**Protein abundance in vehicle-treated human A549 lung adenocarcinoma cells (rows 1–473 of 1894)**

Human A549 lung adenocarcinoma cells were grown in standard serum-containing medium and treated with DMSO alone, as the vehicle control for a drug-response study. The cells were lysed, digested with trypsin and measured with isobaric-tag proteomics.

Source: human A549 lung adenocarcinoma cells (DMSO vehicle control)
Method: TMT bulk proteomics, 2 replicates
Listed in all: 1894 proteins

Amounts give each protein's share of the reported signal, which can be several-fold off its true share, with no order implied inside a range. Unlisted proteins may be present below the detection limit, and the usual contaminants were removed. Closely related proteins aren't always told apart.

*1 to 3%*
gene name,description
ALDH1A1,Aldehyde dehydrogenase 1A1
FLNA,Filamin-A
FLNB,Filamin-B
GAPDH,Glyceraldehyde-3-phosphate dehydrogenase
PLEC,Plectin

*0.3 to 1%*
gene,protein
ACLY,ATP-citrate synthase
ACTN4,Alpha-actinin-4
AHNAK,Neuroblast differentiation-associated protein AHNAK
AKR1B1,Aldo-keto reductase family 1 member B1
AKR1B10,Aldo-keto reductase family 1 member B10
ALDH3A1,"Aldehyde dehydrogenase, dimeric NADP-preferring"
ALDOA,Fructose-bisphosphate aldolase A
ANXA1,Annexin A1
ANXA2,Annexin A2
CFL1,Cofilin-1
CLTC,Clathrin heavy chain 1
EEF1A1,Elongation factor 1-alpha 1
EEF2,Elongation factor 2
ENO1,Alpha-enolase
FASN,Fatty acid synthase
G6PD,Glucose-6-phosphate 1-dehydrogenase
GPI,Glucose-6-phosphate isomerase
HNRNPA2B1,Heterogeneous nuclear ribonucleoproteins A2/B1
HNRNPK,Heterogeneous nuclear ribonucleoprotein K
HNRNPU,Heterogeneous nuclear ribonucleoprotein U
HSP90AA1,Heat shock protein HSP 90-alpha
HSP90AB1,Heat shock protein HSP 90-beta
HSP90B1,Endoplasmin
HSPA1A,Heat shock 70 kDa protein 1A
HSPA5,Endoplasmic reticulum chaperone BiP
HSPA8,Heat shock cognate 71 kDa protein
HSPA9,"Stress-70 protein, mitochondrial"
HSPD1,"60 kDa heat shock protein, mitochondrial"
LDHA,L-lactate dehydrogenase A chain
LDHB,L-lactate dehydrogenase B chain
LMNA,Prelamin-A/C
LRPPRC,"Leucine-rich PPR motif-containing protein, mitochondrial"
MYH9,Myosin-9
NCL,Nucleolin
NPM1,Nucleophosmin
NQO1,NAD(P)H dehydrogenase [quinone] 1
P4HB,Protein disulfide-isomerase
PGD,"6-phosphogluconate dehydrogenase, decarboxylating"
PGK1,Phosphoglycerate kinase 1
PKM,Pyruvate kinase PKM
PRDX1,Peroxiredoxin-1
PRKDC,DNA-dependent protein kinase catalytic subunit
RPL3,Large ribosomal subunit protein uL3
RPL6,Large ribosomal subunit protein eL6
RPS2,Small ribosomal subunit protein uS5
SPTAN1,"Spectrin alpha chain, non-erythrocytic 1"
SPTBN1,"Spectrin beta chain, non-erythrocytic 1"
STIP1,Stress-induced-phosphoprotein 1
TKT,Transketolase
VCL,Vinculin
VCP,Transitional endoplasmic reticulum ATPase
VIM,Vimentin

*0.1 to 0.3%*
gene,name
ACADVL,"Very long-chain specific acyl-CoA dehydrogenase, mitochondrial"
ACTN1,Alpha-actinin-1
AHCY,Adenosylhomocysteinase
AKR1C2,Aldo-keto reductase family 1 member C2
ANXA4,Annexin A4
ANXA5,Annexin A5
ATIC,Bifunctional purine biosynthesis protein ATIC
ATP1A1,Sodium/potassium-transporting ATPase subunit alpha-1
ATP2A2,Sarcoplasmic/endoplasmic reticulum calcium ATPase 2
ATP5F1A,"ATP synthase F(1) complex subunit alpha, mitochondrial"
ATP5F1B,"ATP synthase F(1) complex subunit beta, mitochondrial"
ATP5F1C,"ATP synthase F(1) complex subunit gamma, mitochondrial"
BASP1,Brain acid soluble protein 1
CAD,Multifunctional protein CAD
CALM1,Calmodulin-1
CALR,Calreticulin
CAND1,Cullin-associated NEDD8-dissociated protein 1
CANX,Calnexin
CAP1,Adenylyl cyclase-associated protein 1
CCT2,T-complex protein 1 subunit beta
CCT3,T-complex protein 1 subunit gamma
CCT4,T-complex protein 1 subunit delta
CCT5,T-complex protein 1 subunit epsilon
CCT6A,T-complex protein 1 subunit zeta
CCT7,T-complex protein 1 subunit eta
CCT8,T-complex protein 1 subunit theta
CKAP4,Cytoskeleton-associated protein 4
CS,"Citrate synthase, mitochondrial"
CSE1L,Exportin-2
CSRP1,Cysteine and glycine-rich protein 1
CTTN,Src substrate cortactin
DDX21,Nucleolar RNA helicase 2
DDX3X,ATP-dependent RNA helicase DDX3X
DDX5,Probable ATP-dependent RNA helicase DDX5
DHX9,ATP-dependent RNA helicase A
DSTN,Destrin
DYNC1H1,Cytoplasmic dynein 1 heavy chain 1
EEF1B2,Elongation factor 1-beta
EEF1D,Elongation factor 1-delta
EEF1G,Elongation factor 1-gamma
EIF3A,Eukaryotic translation initiation factor 3 subunit A
EIF3B,Eukaryotic translation initiation factor 3 subunit B
EIF4A1,Eukaryotic initiation factor 4A-I
EIF5A,Eukaryotic translation initiation factor 5A-1
EPRS1,Bifunctional glutamate/proline--tRNA ligase
EZR,Ezrin
FBL,rRNA 2'-O-methyltransferase fibrillarin
FKBP4,Peptidyl-prolyl cis-trans isomerase FKBP4
FSCN1,Fascin
GANAB,Neutral alpha-glucosidase AB
GDI2,Rab GDP dissociation inhibitor beta
GSTP1,Glutathione S-transferase P
H1-2,Histone H1.2
H1-5,Histone H1.5
H4C1,Histone H4
HADHA,"Trifunctional enzyme subunit alpha, mitochondrial"
HMGB1,High mobility group protein B1
HNRNPA3,Heterogeneous nuclear ribonucleoprotein A3
HNRNPC,Heterogeneous nuclear ribonucleoproteins C1/C2
HNRNPL,Heterogeneous nuclear ribonucleoprotein L
HNRNPM,Heterogeneous nuclear ribonucleoprotein M
HNRNPR,Heterogeneous nuclear ribonucleoprotein R
HSPA4,Heat shock 70 kDa protein 4
HSPB1,Heat shock protein beta-1
HSPE1,"10 kDa heat shock protein, mitochondrial"
HSPH1,Heat shock protein 105 kDa
ILF3,Interleukin enhancer-binding factor 3
IMMT,MICOS complex subunit MIC60
IMPDH2,Inosine-5'-monophosphate dehydrogenase 2
IQGAP1,Ras GTPase-activating-like protein IQGAP1
ITGB1,Integrin beta-1
KARS1,Lysine--tRNA ligase
KPNB1,Importin subunit beta-1
KRT18,"Keratin, type I cytoskeletal 18"
KYNU,Kynureninase
LASP1,LIM and SH3 domain protein 1
LGALS1,Galectin-1
LRRC59,Leucine-rich repeat-containing protein 59
LTA4H,Leukotriene A-4 hydrolase
MAP1B,Microtubule-associated protein 1B
MAP4,Microtubule-associated protein 4
MATR3,Matrin-3
MDH1,"Malate dehydrogenase, cytoplasmic"
MDH2,"Malate dehydrogenase, mitochondrial"
MSN,Moesin
MTHFD1,"C-1-tetrahydrofolate synthase, cytoplasmic"
MYOF,Myoferlin
NAMPT,Nicotinamide phosphoribosyltransferase
NOLC1,Nucleolar and coiled-body phosphoprotein 1
NONO,Non-POU domain-containing octamer-binding protein
NPEPPS,Puromycin-sensitive aminopeptidase
PA2G4,Proliferation-associated protein 2G4
PABPC1,Polyadenylate-binding protein 1
PARK7,Parkinson disease protein 7
PARP1,Poly [ADP-ribose] polymerase 1
PCNA,Proliferating cell nuclear antigen
PDCD6IP,Programmed cell death 6-interacting protein
PDIA3,Protein disulfide-isomerase A3
PDIA4,Protein disulfide-isomerase A4
PDIA6,Protein disulfide-isomerase A6
PFKP,"ATP-dependent 6-phosphofructokinase, platelet type"
PFN1,Profilin-1
PGAM1,Phosphoglycerate mutase 1
PHB1,Prohibitin 1
PHB2,Prohibitin-2
PLS3,Plastin-3
PPIA,Peptidyl-prolyl cis-trans isomerase A
PPIB,Peptidyl-prolyl cis-trans isomerase B
PRDX3,"Thioredoxin-dependent peroxide reductase, mitochondrial"
PRMT1,Protein arginine N-methyltransferase 1
PSAP,Prosaposin
PSAT1,Phosphoserine aminotransferase
PSMA7,Proteasome subunit alpha type-7
PSMD3,26S proteasome non-ATPase regulatory subunit 3
PTBP1,Polypyrimidine tract-binding protein 1
PTMA,Prothymosin alpha
PYGB,"Glycogen phosphorylase, brain form"
RACK1,Small ribosomal subunit protein RACK1
RAN,GTP-binding nuclear protein Ran
RPL10A,Large ribosomal subunit protein uL1
RPL12,Large ribosomal subunit protein uL11
RPL13,Large ribosomal subunit protein eL13
RPL13A,Large ribosomal subunit protein uL13
RPL15,Large ribosomal subunit protein eL15
RPL17,Large ribosomal subunit protein uL22
RPL18A,Large ribosomal subunit protein eL20
RPL19,Large ribosomal subunit protein eL19
RPL23A,Large ribosomal subunit protein uL23
RPL24,Large ribosomal subunit protein eL24
RPL27,Large ribosomal subunit protein eL27
RPL28,Large ribosomal subunit protein eL28
RPL32,Large ribosomal subunit protein eL32
RPL37,Large ribosomal subunit protein eL37
RPL4,Large ribosomal subunit protein uL4
RPL5,Large ribosomal subunit protein uL18
RPL7,Large ribosomal subunit protein uL30
RPL7A,Large ribosomal subunit protein eL8
RPL8,Large ribosomal subunit protein uL2
RPLP0,Large ribosomal subunit protein uL10
RPLP2,Large ribosomal subunit protein P2
RPN1,Dolichyl-diphosphooligosaccharide--protein glycosyltransferase subunit 1
RPS10,Small ribosomal subunit protein eS10
RPS11,Small ribosomal subunit protein uS17
RPS12,Small ribosomal subunit protein eS12
RPS13,Small ribosomal subunit protein uS15
RPS16,Small ribosomal subunit protein uS9
RPS17,Small ribosomal subunit protein eS17
RPS18,Small ribosomal subunit protein uS13
RPS19,Small ribosomal subunit protein eS19
RPS23,Small ribosomal subunit protein uS12
RPS27A,Ubiquitin-ribosomal protein eS31 fusion protein
RPS3,Small ribosomal subunit protein uS3
RPS3A,Small ribosomal subunit protein eS1
RPS4X,"Small ribosomal subunit protein eS4, X isoform"
RPS5,Small ribosomal subunit protein uS7
RPS6,Small ribosomal subunit protein eS6
RPS7,Small ribosomal subunit protein eS7
RPS8,Small ribosomal subunit protein eS8
RPS9,Small ribosomal subunit protein uS4
RPSA,Small ribosomal subunit protein uS2
RTN4,Reticulon-4
RUVBL1,RuvB-like 1
S100A10,Protein S100-A10
S100A6,Protein S100-A6
SERBP1,SERPINE1 mRNA-binding protein 1
SERPINH1,Serpin H1
SFPQ,"Splicing factor, proline- and glutamine-rich"
SLC25A3,Solute carrier family 25 member 3
SLC3A2,Amino acid transporter heavy chain SLC3A2
SND1,Staphylococcal nuclease domain-containing protein 1
SOD1,Superoxide dismutase [Cu-Zn]
SSB,Lupus La protein
SYNCRIP,Heterogeneous nuclear ribonucleoprotein Q
TAGLN2,Transgelin-2
TALDO1,Transaldolase
TCP1,T-complex protein 1 subunit alpha
TLN1,Talin-1
TMSB4X,Thymosin beta-4
TPI1,Triosephosphate isomerase
TPM4,Tropomyosin alpha-4 chain
TRIM28,Transcription intermediary factor 1-beta
TUFM,"Elongation factor Tu, mitochondrial"
TXN,Thioredoxin
TXNRD1,"Thioredoxin reductase 1, cytoplasmic"
UBA1,Ubiquitin-like modifier-activating enzyme 1
UCHL1,Ubiquitin carboxyl-terminal hydrolase isozyme L1
UGDH,UDP-glucose 6-dehydrogenase
VDAC1,Non-selective voltage-gated ion channel VDAC1
VDAC2,Non-selective voltage-gated ion channel VDAC2
VDAC3,Non-selective voltage-gated ion channel VDAC3
WDR1,WD repeat-containing protein 1
XRCC5,X-ray repair cross-complementing protein 5
XRCC6,X-ray repair cross-complementing protein 6
YWHAE,14-3-3 protein epsilon
YWHAG,14-3-3 protein gamma
YWHAQ,14-3-3 protein theta
YWHAZ,14-3-3 protein zeta/delta

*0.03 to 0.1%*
symbol,description
AARS1,"Alanine--tRNA ligase, cytoplasmic"
ABCE1,ATP-binding cassette sub-family E member 1
ACAT1,"Acetyl-CoA acetyltransferase, mitochondrial"
ACTG2,"Actin, gamma-enteric smooth muscle"
ACTR3,Actin-related protein 3
ADH5,Alcohol dehydrogenase class-3
AHNAK2,Protein AHNAK2
AHSA1,Activator of 90 kDa heat shock protein ATPase homolog 1
AKR1C3,Aldo-keto reductase family 1 member C3
ALDH3A2,Aldehyde dehydrogenase family 3 member A2
ALDH7A1,Alpha-aminoadipic semialdehyde dehydrogenase
ANP32A,Acidic leucine-rich nuclear phosphoprotein 32 family member A
ANP32B,Acidic leucine-rich nuclear phosphoprotein 32 family member B
AP2B1,AP-2 complex subunit beta
APEX1,DNA repair nuclease/redox regulator APEX1
ARHGDIA,Rho GDP-dissociation inhibitor 1
ARPC1B,Actin-related protein 2/3 complex subunit 1B
ARPC2,Actin-related protein 2/3 complex subunit 2
ASPH,Aspartyl/asparaginyl beta-hydroxylase
ATP5PD,"ATP synthase peripheral stalk subunit d, mitochondrial"
C1QBP,"Complement component 1 Q subcomponent-binding protein, mitochondrial"
CACYBP,Calcyclin-binding protein
CALU,Calumenin
CAPN2,Calpain-2 catalytic subunit
CAPRIN1,Caprin-1
CAV1,Caveolin-1
CAVIN1,Caveolae-associated protein 1
CBR1,Carbonyl reductase [NADPH] 1
CD44,CD44 antigen
CDC42,Cell division control protein 42 homolog
CLIC1,Chloride intracellular channel protein 1
COPA,Coatomer subunit alpha
COPB1,Coatomer subunit beta
CORO1C,Coronin-1C
COTL1,Coactosin-like protein
COX5B,"Cytochrome c oxidase subunit 5B, mitochondrial"
CRIP1,Cysteine-rich protein 1
CTPS1,CTP synthase 1
DARS1,"Aspartate--tRNA ligase, cytoplasmic"
DBI,Acyl-CoA-binding protein
DDB1,DNA damage-binding protein 1
DDX1,ATP-dependent RNA helicase DDX1
DDX17,Probable ATP-dependent RNA helicase DDX17
DHX15,ATP-dependent RNA helicase DHX15
DLD,"Dihydrolipoyl dehydrogenase, mitochondrial"
DNAJA1,DnaJ homolog subfamily A member 1
DNAJA2,DnaJ homolog subfamily A member 2
DPYSL2,Dihydropyrimidinase-related protein 2
ECH1,"Delta(3,5)-Delta(2,4)-dienoyl-CoA isomerase, mitochondrial"
ECHS1,"Enoyl-CoA hydratase, mitochondrial"
EFTUD2,116 kDa U5 small nuclear ribonucleoprotein component
EIF2S2,Eukaryotic translation initiation factor 2 subunit 2
EIF2S3,Eukaryotic translation initiation factor 2 subunit 3
EIF3C,Eukaryotic translation initiation factor 3 subunit C
EIF3I,Eukaryotic translation initiation factor 3 subunit I
EIF3L,Eukaryotic translation initiation factor 3 subunit L
EIF4A3,Eukaryotic initiation factor 4A-III
EIF4B,Eukaryotic translation initiation factor 4B
EIF4G1,Eukaryotic translation initiation factor 4 gamma 1
ETF1,Eukaryotic peptide chain release factor subunit 1
ETFA,"Electron transfer flavoprotein subunit alpha, mitochondrial"
ETFB,Electron transfer flavoprotein subunit beta
FDXR,"NADPH:adrenodoxin oxidoreductase, mitochondrial"
FEN1,Flap endonuclease 1
FKBP3,Peptidyl-prolyl cis-trans isomerase FKBP3
FUS,RNA-binding protein FUS
G3BP1,Ras GTPase-activating protein-binding protein 1
GARS1,Glycine--tRNA ligase
GART,Trifunctional purine biosynthetic protein adenosine-3
GCN1,Stalled ribosome sensor GCN1
GLOD4,Glyoxalase domain-containing protein 4
GLRX3,Glutaredoxin-3
GLUD1,"Glutamate dehydrogenase 1, mitochondrial"
GOT2,"Aspartate aminotransferase, mitochondrial"
GSPT1,Eukaryotic peptide chain release factor GTP-binding subunit ERF3A
GSR,"Glutathione reductase, mitochondrial"
GSTO1,Glutathione S-transferase omega-1
H1-3,Histone H1.3
H1-4,Histone H1.4
HADHB,"Trifunctional enzyme subunit beta, mitochondrial"
HDGF,Hepatoma-derived growth factor
HNRNPA1,Heterogeneous nuclear ribonucleoprotein A1
HNRNPAB,Heterogeneous nuclear ribonucleoprotein A/B
HNRNPD,Heterogeneous nuclear ribonucleoprotein D0
HNRNPDL,Heterogeneous nuclear ribonucleoprotein D-like
HNRNPF,Heterogeneous nuclear ribonucleoprotein F
HNRNPUL1,Heterogeneous nuclear ribonucleoprotein U-like protein 1
HNRNPUL2,Heterogeneous nuclear ribonucleoprotein U-like protein 2
HSD17B10,3-hydroxyacyl-CoA dehydrogenase type-2
HYOU1,Hypoxia up-regulated protein 1
IARS1,"Isoleucine--tRNA ligase, cytoplasmic"
IARS2,"Isoleucine--tRNA ligase, mitochondrial"
IDH1,Isocitrate dehydrogenase [NADP] cytoplasmic
IGF2BP1,Insulin-like growth factor 2 mRNA-binding protein 1
ILF2,Interleukin enhancer-binding factor 2
IPO7,Importin-7
KHSRP,Far upstream element-binding protein 2
KTN1,Kinectin
LMNB1,Lamin-B1
LUC7L2,Putative RNA-binding protein Luc7-like 2
MAPRE1,Microtubule-associated protein RP/EB family member 1
MAT2A,S-adenosylmethionine synthase isoform type-2
MGST1,Microsomal glutathione S-transferase 1
MYBBP1A,Myb-binding protein 1A
MYL6,Myosin light polypeptide 6
MYO1C,Unconventional myosin-Ic
NACA,"Nascent polypeptide-associated complex subunit alpha, muscle-specific form"
NAP1L1,Nucleosome assembly protein 1-like 1
NASP,Nuclear autoantigenic sperm protein
NME1,Nucleoside diphosphate kinase A
NME2,Nucleoside diphosphate kinase B
NOP2,28S rRNA (cytosine(4447)-C(5))-methyltransferase
NOP58,Nucleolar protein 58
NUDC,Nuclear migration protein nudC
OLA1,Obg-like ATPase 1
OTUB1,Ubiquitin thioesterase OTUB1
PAICS,Bifunctional phosphoribosylaminoimidazole carboxylase/phosphoribosylaminoimidazole succinocarboxamide synthetase
PCBP1,Poly(rC)-binding protein 1
PEBP1,Phosphatidylethanolamine-binding protein 1
PNP,Purine nucleoside phosphorylase
PPA1,Inorganic pyrophosphatase
PPP2R1A,Serine/threonine-protein phosphatase 2A 65 kDa regulatory subunit A alpha isoform
PRDX4,Peroxiredoxin-4
PRDX6,Peroxiredoxin-6
PRKCSH,Glucosidase 2 subunit beta
PRPF19,Pre-mRNA-processing factor 19
PRPF8,Pre-mRNA-processing-splicing factor 8
PSMA1,Proteasome subunit alpha type-1
PSMA4,Proteasome subunit alpha type-4
PSMA6,Proteasome subunit alpha type-6
PSMC1,26S proteasome regulatory subunit 4
PSMC2,26S proteasome regulatory subunit 7
PSMC3,26S proteasome regulatory subunit 6A
PSMC6,26S proteasome regulatory subunit 10B
PSMD1,26S proteasome non-ATPase regulatory subunit 1
PSMD11,26S proteasome non-ATPase regulatory subunit 11
PSMD13,26S proteasome non-ATPase regulatory subunit 13
PSMD2,26S proteasome non-ATPase regulatory subunit 2
PSMD7,26S proteasome non-ATPase regulatory subunit 7
PSME1,Proteasome activator complex subunit 1
PSME3,Proteasome activator complex subunit 3
PTGES3,Prostaglandin E synthase 3
PTGR1,Prostaglandin reductase 1
QARS1,Glutamine--tRNA ligase
RAB10,Ras-related protein Rab-10
RAB11B,Ras-related protein Rab-11B
RAB2A,Ras-related protein Rab-2A
RAB7A,Ras-related protein Rab-7a
RAD23B,UV excision repair protein RAD23 homolog B
RANBP1,Ran-specific GTPase-activating protein
RARS1,"Arginine--tRNA ligase, cytoplasmic"
RBM14,RNA-binding protein 14
RBMX,"RNA-binding motif protein, X chromosome"
RCN1,Reticulocalbin-1
RECQL,ATP-dependent DNA helicase Q1
RNH1,Ribonuclease inhibitor
RPL10,Large ribosomal subunit protein uL16
RPL11,Large ribosomal subunit protein uL5
RPL14,Large ribosomal subunit protein eL14
RPL21,Large ribosomal subunit protein eL21
RPL23,Large ribosomal subunit protein uL14
RPL26,Large ribosomal subunit protein uL24
RPL27A,Large ribosomal subunit protein uL15
RPL30,Large ribosomal subunit protein eL30
RPL34,Large ribosomal subunit protein eL34
RPL35,Large ribosomal subunit protein uL29
RPL35A,Large ribosomal subunit protein eL33
RPL37A,Large ribosomal subunit protein eL43
RPL38,Large ribosomal subunit protein eL38
RPL9,Large ribosomal subunit protein uL6
RPS15A,Small ribosomal subunit protein uS8
RPS20,Small ribosomal subunit protein uS10
RPS24,Small ribosomal subunit protein eS24
RPS25,Small ribosomal subunit protein eS25
RRBP1,Ribosome-binding protein 1
RSL1D1,Ribosomal L1 domain-containing protein 1
RTCB,RNA-splicing ligase RtcB homolog
RUVBL2,RuvB-like 2
S100A4,Protein S100-A4
SAE1,SUMO-activating enzyme subunit 1
SET,Protein SET
SF3B2,Splicing factor 3B subunit 2
SF3B3,Splicing factor 3B subunit 3
SFN,14-3-3 protein sigma
SHMT2,"Serine hydroxymethyltransferase, mitochondrial"
SLC25A5,ADP/ATP translocase 2
SNRNP200,U5 small nuclear ribonucleoprotein 200 kDa helicase
SQOR,"Sulfide:quinone oxidoreductase, mitochondrial"
SRSF1,Serine/arginine-rich splicing factor 1
SRSF3,Serine/arginine-rich splicing factor 3
SSRP1,FACT complex subunit SSRP1
ST13,Hsc70-interacting protein
STMN1,Stathmin
STRAP,Serine-threonine kinase receptor-associated protein
SUMO2,Small ubiquitin-related modifier 2
SUPT16H,FACT complex subunit SPT16
TARS1,"Threonine--tRNA ligase 1, cytoplasmic"
TBCB,Tubulin-folding cofactor B
TCOF1,Treacle protein
TFRC,Transferrin receptor protein 1
TGM2,Protein-glutamine gamma-glutamyltransferase 2
TP53I3,Quinone oxidoreductase PIG3
TPT1,Translationally-controlled tumor protein
TRAP1,"Heat shock protein 75 kDa, mitochondrial"
TUBA4A,Tubulin alpha-4A chain
TUBA4B,Tubulin-like protein alpha-4B
TUBB,Tubulin beta chain
TUBB3,Tubulin beta-3 chain
U2AF2,Splicing factor U2AF 65 kDa subunit
UBA2,SUMO-activating enzyme subunit 2
UBE2N,Ubiquitin-conjugating enzyme E2 N
UGP2,UTP--glucose-1-phosphate uridylyltransferase
UQCRC1,"Cytochrome b-c1 complex subunit 1, mitochondrial"
UQCRC2,"Cytochrome b-c1 complex subunit 2, mitochondrial"
USP5,Ubiquitin carboxyl-terminal hydrolase 5
VPS35,Vacuolar protein sorting-associated protein 35
XPO1,Exportin-1
YARS1,"Tyrosine--tRNA ligase, cytoplasmic"
YBX1,Y-box-binding protein 1

Large cytoskeletal scaffolds such as plectin and the filamins, and glycolytic enzymes such as GAPDH, pyruvate kinase and enolase, rank near the top, as expected for a cultured epithelial line. Detoxifying enzymes under NRF2 control, including AKR1B10, ALDH3A1, NQO1, AKR1B1, G6PD and transketolase, are unusually prominent, which is a known feature of A549 cells.